**Melanoma-associated antigen 12 (MAGEA12), Homo sapiens**

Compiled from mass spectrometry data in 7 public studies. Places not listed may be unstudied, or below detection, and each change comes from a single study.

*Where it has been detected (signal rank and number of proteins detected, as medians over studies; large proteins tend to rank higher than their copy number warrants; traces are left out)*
1321N1 cells  rank 4400 of 11000 (1 study)
U2OS cells  rank 4700 of 8000 (1 study)

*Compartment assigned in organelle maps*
cytosol  NCI-H2009 cells

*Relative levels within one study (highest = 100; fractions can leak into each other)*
MDA-MB-468 cells 100, BT-549 cells 14, MDA-MB-231 cells 14, HCC2157 cells 14, down to SUM185PE cells 8

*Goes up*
human HT-1080 fibrosarcoma cells | elesclomol with CuCl2 vs vehicle (DMSO) | 3.2-fold (n=3)
human OPM2 multiple myeloma cells | 100 nM carfilzomib (4 h) vs DMSO | 1.4-fold (n=3)
human OPM2 multiple myeloma cells | 3 nM carfilzomib (16 h) vs DMSO | 1.8-fold (n=3)

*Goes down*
cultured human cells (FamC set) | Torin vs DMSO | 1.7-fold (n=4)
human NCI-H1944 lung adenocarcinoma cells | IFN-γ (24 h) vs no IFN-γ, both with negative control siRNA | 1.9-fold (n=3)
human NCI-H1944 lung adenocarcinoma cells | IFN-γ (48 h) vs no IFN-γ, both with negative control siRNA | 1.7-fold (n=3)
human NCI-H1944 lung adenocarcinoma cells | IFN-γ (24 h) vs no IFN-γ, both with PTP4A1 siRNA | 1.6-fold (n=3)
human NCI-H1944 lung adenocarcinoma cells | IFN-γ (48 h) vs no IFN-γ, both with PTP4A1 siRNA | 1.5-fold (n=3)